PER62 Peroxidase 62, Arabidopsis thaliana

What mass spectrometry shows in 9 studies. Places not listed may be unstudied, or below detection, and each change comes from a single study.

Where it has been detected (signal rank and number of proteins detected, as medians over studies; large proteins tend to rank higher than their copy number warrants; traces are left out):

* seedling — no. 2800 of 5400 (4 studies, 1300 to 3400)

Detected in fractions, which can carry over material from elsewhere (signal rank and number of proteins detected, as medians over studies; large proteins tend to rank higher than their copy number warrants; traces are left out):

* leaf apoplast, apoplastic fluid (Arabidopsis thaliana with Albugo candida) — no. 540 of 2000 (1 study)

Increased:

* apoplastic fluid from leaves of Arabidopsis thaliana; Albugo candida Nc2 infection (10 days) vs uninfected: 9.7x (n=3)
* whole Arabidopsis thaliana plants; var1-1 mutant vs wild type, under cold stress at 12 °C: quantified only in var1 cold (n=3)
* culture medium of Arabidopsis thaliana seedlings co-cultivated with Trichoderma harzianum CBS 226.95 in liquid PNM medium; 100 mM NaCl vs no added NaCl: 32x (n=3)
* Arabidopsis thaliana Col-0 plants; carbon starvation vs control with carbon: quantified only in carbon starvation (n=4)
* Arabidopsis thaliana plants; carbon starvation vs control with carbon, in atg5 knockout: quantified only in atg5 carbon starvation (n=4)
* Arabidopsis thaliana plants; carbon starvation vs control with carbon, in atg8 nine-gene mutant: quantified only in atg8 carbon starvation (n=4)

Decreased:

* seeds of Arabidopsis thaliana accession Cvi-0 vs seeds of Arabidopsis thaliana accession Col-0; Cvi-0 vs Col-0, imbibed seeds, polysomal fraction: 13x (n=3)
* whole seedlings of Arabidopsis thaliana Col-0 grown 3 days in the dark; 72 h white light vs 0 h (etiolated): 1.6x (n=3)
* whole seedlings of Arabidopsis thaliana Col-0 grown 3 days in the dark; 96 h white light vs 0 h (etiolated): 1.7x (n=3)
* 8-day-old dark-grown seedlings of Arabidopsis thaliana; lon1-1 mutant vs wild type Col-0: 1.6x (n=3)